**Homo sapiens ADP-ribosylation factor 6 (ARF6) [P62330] (entries 1 to 253 of 1014)**

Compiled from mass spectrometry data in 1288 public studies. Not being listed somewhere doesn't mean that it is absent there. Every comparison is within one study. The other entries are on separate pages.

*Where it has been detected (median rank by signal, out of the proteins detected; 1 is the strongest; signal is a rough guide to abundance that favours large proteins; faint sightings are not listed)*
  mammary xenograft tumor (Homo sapiens with Mus musculus): #340 of 8100 (1 study)
  MDA-MB-231-LM2 cells: #300 of 5600 (1 study)
  semen: #200 of 1800 (1 study)
  pancreatic cancer cells: #510 of 7000 (2 studies, 390 to 630)
  KM12C cells: #510 of 6800 (1 study)
  seminal plasma: #180 of 780 (1 study)
  KM12SM cells: #560 of 6700 (1 study)
  skin organoid epidermis: #570 of 7100 (1 study)
  JHOC-5 cells: #570 of 6900 (2 studies, 530 to 600)
  QH cells: #420 of 3500 (1 study)
  colorectal cancer organoids: #590 of 6200 (3 studies, 320 to 2300)
  jejunal enterocytes: #580 of 6200 (1 study)
  amniotic fluid cells: #360 of 2200 (2 studies, 220 to 490)
  primary hepatocytes: #530 of 4900 (3 studies, 500 to 1200)
  iPSC-derived microglia: #530 of 4800 (4 studies, 430 to 1600)
  jejunal enteroids: #630 of 6700 (1 study)
  adipose tissue mast cells: #420 of 3000 (1 study)
  NCI-H660 cells: #770 of 9500 (1 study)
  CD8+ CAR-T cells: #640 of 6400 (1 study)
  HFE145 cells: #390 of 2400 (1 study)
  sputum: #380 of 2200 (2 studies, 280 to 480)
  skin mast cells: #440 of 2900 (1 study)
  olfactory neuroepithelial cells: #440 of 2900 (1 study)
  PSN1 cells: #790 of 8900 (1 study)
  amnion: #390 of 2100 (1 study)
  intestinal organoid monolayers (Homo sapiens with microbial community): #690 of 6300 (1 study)
  jejunal mucosa: #700 of 6400 (1 study)
  HCC1937 cells: #570 of 4100 (1 study)
  MFM223 and MDA-MB-231 cells: #750 of 6900 (1 study)
  placenta barrier model: #760 of 7000 (1 study)
  MKN45 cells: #450 of 2400 (1 study)
  DU145 cells: #740 of 6200 (2 studies, 550 to 930)
  microglia: #800 of 7200 (1 study)
  trophectoderm-like cells: #880 of 8600 (1 study)
  MCF10A cells: #760 of 6300 (7 studies, 460 to 1900)
  glomerulus: #410 of 1800 (5 studies, 180 to 540)
  lung microvascular endothelial cells: #660 of 4600 (1 study)
  RCC4 cells: #780 of 6300 (1 study)
  intermediate monocytes: #640 of 4100 (1 study)
  LX-2 cells: #870 of 7300 (2 studies, 700 to 1000)
  colon cancer cells: #800 of 6100 (1 study)
  substantia nigra: #750 of 5200 (1 study)
  ES-2 cells: #730 of 4800 (1 study)
  cultured adipocytes: #820 of 6000 (1 study)
  stratum corneum: #630 of 3500 (1 study)
  pancreatic cancer cell lines: #630 of 3500 (1 study)
  colon goblet cells: #880 of 6800 (1 study)
  Panc 10.05 cells: #800 of 5500 (1 study)
  NCI-H292 cells: #830 of 6000 (1 study)
  BEAS-2B cells: #780 of 5100 (2 studies, 680 to 870)
  liver metastasis: #940 of 7000 (1 study)
  EA.hy926 cells: #1000 of 7900 (2 studies, 610 to 1400)
  AMO-1 cells: #820 of 5300 (1 study)
  CD4+ T cells: #990 of 7700 (3 studies, 820 to 1300)
  articular chondrocytes: #960 of 7200 (1 study)
  blood outgrowth endothelial cells: #1000 of 8300 (1 study)
  organotypic epidermis: #940 of 6700 (1 study)
  fibroblasts: #890 of 5700 (6 studies, 310 to 3900)
  prostate cancer organoids: #990 of 7100 (1 study)
  pancreatic stroma: #860 of 5300 (1 study)
  HMEC-1 cells: #700 of 3300 (1 study)
  meibomian gland carcinoma cells: #750 of 3800 (1 study)
  143B cells: #820 of 4500 (1 study)
  patient-derived tumoroids: #990 of 6600 (1 study)
  mobilized peripheral blood CD34+ cells: #1100 of 8300 (1 study)
  ABC-1 cells: #700 of 3300 (1 study)
  SK-HEP-1 cells: #740 of 3600 (1 study)
  kidney endothelial cells: #1100 of 8500 (1 study)
  SK-MEL-147 cells: #1100 of 8000 (1 study)
  NIH:OVCAR-3 cells: #870 of 4900 (1 study)
  cardiac fibroblasts: #700 of 3200 (2 studies, 500 to 900)
  IMR-90 cells: #1100 of 7500 (1 study)
  LPS141 cells: #1000 of 6600 (1 study)
  lung endothelial cells: #1100 of 8500 (1 study)
  liver endothelial cells: #1100 of 8400 (1 study)
  cardiac endothelial cells: #1100 of 8400 (1 study)
  BT40 cells: #850 of 4600 (1 study)
  skin-derived mast cells: #800 of 4100 (1 study)
  brain endothelial cells: #1200 of 8500 (1 study)
  iPSC-derived endothelial cells: #1000 of 6700 (1 study)
  KM12 cells: #940 of 5500 (2 studies, 680 to 1200)
  blood neutrophils: #790 of 3800 (9 studies, middle half 620 to 1100)
  ERα-CALUX cells: #880 of 4700 (1 study)
  BLM cells: #1100 of 7700 (1 study)
  germinal vesicle oocytes: #1000 of 6000 (1 study)
  exocrine pancreas: #980 of 5800 (2 studies, 620 to 1300)
  temporal cortex: #900 of 4800 (2 studies, 780 to 1000)
  triple-negative breast cancer cells: #620 of 2300 (1 study)
  CD4+CCR6+ T cells: #920 of 5000 (1 study)
  H441 cells: #1100 of 7600 (3 studies, 700 to 1700)
  AGS cells: #950 of 5300 (3 studies, 820 to 1400)
  sperm: #760 of 3300 (8 studies, middle half 550 to 1100)
  MIA PaCa-2 cells: #940 of 5100 (13 studies, middle half 860 to 1100)
  liver: #900 of 4700 (21 studies, middle half 660 to 1300)
  pancreatic islets: #1100 of 6900 (1 study)
  iPSC-derived midbrain dopaminergic neurons: #1100 of 6800 (2 studies, 860 to 1300)
  SW620 cells: #1100 of 6500 (5 studies, 790 to 2400)
  intestinal epithelial cell monolayers: #980 of 5500 (1 study)
  pluripotent stem cells: #1000 of 5600 (1 study)
  differentiated neural progenitor cells: #1000 of 5900 (1 study)
  proximal tubular epithelial cells: #1100 of 6400 (1 study)
  AML blasts: #1000 of 5800 (2 studies, 460 to 1600)
  PC-3 and PC-3M cells: #690 of 2600 (1 study)
  gingival fibroblasts (Homo sapiens with Human alphaherpesvirus 1): #970 of 5200 (1 study)
  T47D cells: #880 of 4300 (8 studies, middle half 560 to 1300)
  IGROV1 cells: #980 of 5200 (1 study)
  MEL202 R625G-DEG cells: #1200 of 7900 (1 study)
  enteroids: #1100 of 6300 (1 study)
  rectal cancer: #870 of 4000 (1 study)
  SW1990 cells: #1200 of 7000 (1 study)
  iris: #730 of 2800 (1 study)
  prostate: #950 of 4700 (2 studies, 940 to 950)
  kidney tubular epithelial cells: #1300 of 9200 (1 study)
  peripheral blood mononuclear cells: #1100 of 5900 (5 studies, 960 to 2200)
  LS180 cells: #1500 of 11000 (1 study)
  EGI-1 cells: #1100 of 5800 (1 study)
  T cells: #880 of 3900 (6 studies, 490 to 1700)
  WI-38 cells: #710 of 2500 (1 study)
  hepatocyte spheroids: #800 of 3200 (3 studies, 660 to 810)
  chronic lymphocytic leukemia cells: #890 of 3800 (3 studies, 730 to 1200)
  NCI-H1975 cells: #1100 of 5500 (2 studies, 920 to 1200)
  pelvis: #1100 of 5400 (1 study)
  ovarian tumor: #1200 of 7300 (3 studies, 770 to 1500)
  hepatocytes: #870 of 3500 (7 studies, 590 to 1400)
  aortic valve: #910 of 3800 (1 study)
  HUVEC: #1200 of 6500 (5 studies, 830 to 2000)
  monocyte-derived macrophages: #1000 of 5000 (8 studies, middle half 640 to 1300)
  SKOV3-IP1 cells: #1200 of 6300 (1 study)
  pancreatic tumor epithelium: #830 of 3200 (1 study)
  saliva (microbial community with Homo sapiens): #500 of 1100 (1 study)
  1321N1 cells: #1500 of 11000 (1 study)
  transplanted colon organoids: #1000 of 4700 (1 study)
  T-ALL cells: #1300 of 7500 (1 study)
  MDA-MB-415 cells: #950 of 4000 (1 study)
  KURAMOCHI cells: #1100 of 5100 (1 study)
  bone marrow mesenchymal stromal cells: #1100 of 4800 (2 studies, 570 to 1500)
  HPAF-II cells: #930 of 3800 (2 studies, 750 to 1100)
  adrenal gland: #1200 of 6300 (3 studies, 550 to 1500)
  iPSC-derived macrophages: #1000 of 4500 (4 studies, 730 to 3900)
  NCI-H2030 cells: #1100 of 5600 (2 studies, 1100 to 1200)
  LNCaP cells: #1200 of 6100 (6 studies, 700 to 2300)
  olfactory mucosa: #880 of 3300 (1 study)
  HT-29 cells: #1300 of 7500 (5 studies, 490 to 1800)
  carotid atherosclerotic plaque: #840 of 3000 (2 studies, 660 to 1000)
  dermal fibroblasts: #1200 of 5700 (9 studies, middle half 540 to 2200)
  MEG-01 cells: #1300 of 7300 (2 studies, 900 to 1700)
  synovial fibroblasts: #1200 of 6000 (1 study)
  BT-20 cells: #1200 of 6000 (2 studies, 1000 to 1400)
  tear fluid: #860 of 3000 (5 studies, 690 to 1100)
  BJ fibroblasts: #780 of 2500 (1 study)
  RPE1 cells: #1100 of 4600 (3 studies, 890 to 1700)
  glioma stem cells: #1300 of 7000 (3 studies, 1100 to 2100)
  HaCaT cells (Homo sapiens with Human alphaherpesvirus 1): #1300 of 6600 (1 study)
  BxPC-3 cells: #920 of 3300 (3 studies, 920 to 1600)
  DKFZ-BT40 cells: #1200 of 5600 (1 study)
  memory T cells: #1200 of 5500 (1 study)
  liver spheroids: #1200 of 5900 (1 study)
  ARPE-19 cells: #1300 of 6600 (2 studies, 1000 to 1600)
  lymphoma cell lines: #1500 of 9100 (1 study)
  iPSC-derived astrocytes: #1300 of 6800 (4 studies, 1100 to 2200)
  451Lu cells: #1000 of 4000 (1 study)
  coronary artery endothelial cells: #1100 of 4700 (3 studies, 1000 to 3200)
  gastric cancer cell lines: #1400 of 7500 (1 study)
  OE33 cells: #1100 of 4600 (2 studies, 320 to 1900)
  Tig120 fibroblasts: #950 of 3500 (1 study)
  SW48 cells: #950 of 3400 (1 study)
  SK-MEL-2 cells: #1300 of 6600 (1 study)
  pericytes: #1300 of 6500 (1 study)
  low-grade serous ovarian cancer cells: #950 of 3400 (1 study)
  A2780 cells: #1400 of 7300 (3 studies, 860 to 2300)
  skin: #880 of 2900 (11 studies, middle half 760 to 1100)
  SW480 cells: #1300 of 6700 (8 studies, middle half 820 to 2800)
  HFF-1 cells: #1100 of 4700 (4 studies, 590 to 2000)
  myospheres: #820 of 2500 (1 study)
  U-87 MG cells: #1400 of 7400 (3 studies, 770 to 2200)
  A431 cells: #1300 of 6200 (4 studies, 1000 to 1700)
  CaOV3 cells: #1200 of 5000 (1 study)
  HT-1080 cells: #1200 of 5000 (5 studies, 600 to 3200)
  LS1034 cells: #1500 of 7900 (1 study)
  leukemic stem/progenitor cells: #1500 of 7800 (1 study)
  monocytes (Homo sapiens with Zika virus): #880 of 2800 (1 study)
  N/TERT-1 keratinocytes: #1400 of 6900 (1 study)
  2-cell embryo: #1300 of 6100 (1 study)
  blastocyst: #1300 of 5800 (1 study)
  Calu-3 cells (Homo sapiens with Severe acute respiratory syndrome coronavirus 2): #1400 of 7400 (4 studies, 390 to 1800)
  MDA-MB-231 cells: #1100 of 4700 (33 studies, middle half 940 to 1500)
  RERF-LC-KJ cells: #950 of 3300 (1 study)
  bile: #750 of 2000 (2 studies, 730 to 770)
  BT-474 cells: #1300 of 5800 (4 studies, 520 to 2100)
  mitral valve: #910 of 3000 (1 study)
  HUVEC-CS cells: #1300 of 5900 (1 study)
  pheochromocytoma cells: #1000 of 3600 (1 study)
  OVCAR-8 cells: #1300 of 6000 (3 studies, 1000 to 2300)
  SK-OV-3 cells: #1100 of 4400 (4 studies, 490 to 1800)
  cholangiocytes: #1500 of 7500 (1 study)
  head and neck squamous cell carcinoma tumor: #1600 of 9200 (1 study)
  cardiac microtissue: #980 of 3300 (1 study)
  HepG2 cells: #1400 of 6400 (18 studies, middle half 1100 to 1900)
  NUGC-4 cells: #820 of 2300 (1 study)
  induced regulatory T cells: #1000 of 3500 (1 study)
  femoral artery: #1000 of 3600 (1 study)
  SK-BR-3 cells: #1300 of 5600 (3 studies, 520 to 2200)
  dermal microvascular endothelial cells: #1400 of 6700 (2 studies, 770 to 2100)
  DKFZ-BT66 cells: #1300 of 5700 (1 study)
  nasal epithelium ALI culture: #1100 of 4300 (1 study)
  VCaP cells: #1400 of 6300 (2 studies, 1200 to 1500)
  placental villi: #990 of 3200 (1 study)
  placental villi (Homo sapiens with Zika virus): #990 of 3200 (1 study)
  colon: #1100 of 4300 (8 studies, middle half 1000 to 1500)
  1BR3-hTERT cells: #1500 of 7400 (1 study)
  Huh7 cells: #1500 of 7200 (11 studies, middle half 1300 to 2100)
  MCF-7 cells: #1200 of 4600 (30 studies, middle half 870 to 1500)
  esophageal epithelium: #870 of 2500 (1 study)
  OVSAHO cells: #1200 of 5000 (1 study)
  cancer cell lines: #1500 of 6900 (2 studies, 1400 to 1500)
  thyroid gland: #1100 of 4100 (2 studies, 940 to 1300)
  brainstem: #1100 of 4000 (1 study)
  HepaRG cells: #830 of 2200 (3 studies, 770 to 1400)
  UMRC-2 cells: #870 of 2400 (1 study)
  ChiPS4 cells: #1100 of 3900 (1 study)
  iPSC-derived dopaminergic neurons: #1700 of 8800 (1 study)
  bronchial epithelial cells (Homo sapiens with Severe acute respiratory syndrome-related coronavirus): #1300 of 5400 (1 study)
  liver microtissues: #640 of 1300 (1 study)
  blood serum: #650 of 1300 (1 study)
  internal thoracic artery endothelial cells: #980 of 3000 (1 study)
  esophagus: #1000 of 3400 (5 studies, 620 to 2400)
  neuroepithelial stem cells: #1000 of 3200 (1 study)
  blood: #1100 of 3400 (1 study)
  Flp-In T-REx 293 cells: #1600 of 8300 (1 study)
  cultured breast cell line: #1500 of 6900 (1 study)
  nasal epithelium ALI culture (Homo sapiens with Severe acute respiratory syndrome coronavirus 2): #1200 of 4300 (1 study)
  differentiated neurons: #1000 of 3200 (1 study)
  craniopharyngioma: #1100 of 3600 (1 study)
  activated CD4+ T cells: #1100 of 3400 (1 study)
  kidney: #1000 of 3200 (7 studies, 620 to 2100)
  MV4-11 cells: #1400 of 6300 (6 studies, 480 to 2300)
  SaOS-2 cells: #1300 of 5400 (2 studies, 1300 to 1400)
  neutrophils: #1000 of 3100 (4 studies, 820 to 1500)
  blood platelets: #930 of 2600 (4 studies, 700 to 1200)
  HPNE cells: #1300 of 4900 (1 study)
  COR-L24 cells: #1700 of 8500 (1 study)
  skin fibroblasts: #1200 of 4400 (7 studies, 540 to 5800)
  Huh1 cells: #1400 of 5900 (2 studies, 1000 to 1800)
  bronchial epithelial cells (Homo sapiens with Severe acute respiratory syndrome coronavirus 2): #1400 of 5400 (1 study)
  hepatic progenitor cells: #1100 of 3400 (1 study)
  CD4+ CAR-T cells: #1300 of 5100 (1 study)
  pancreatic tumor stroma: #820 of 1900 (1 study)
  adipocytes: #1100 of 3700 (2 studies, 950 to 1300)
  hepatocyte-like cells: #1100 of 3300 (1 study)
  AC16 cells: #1500 of 6500 (2 studies, 890 to 2100)
  tumor-associated macrophages: #1300 of 4700 (2 studies, 700 to 1900)
  epidermis: #860 of 2100 (4 studies, 690 to 1100)
  PC-3 cells: #1400 of 5800 (10 studies, middle half 1100 to 1600)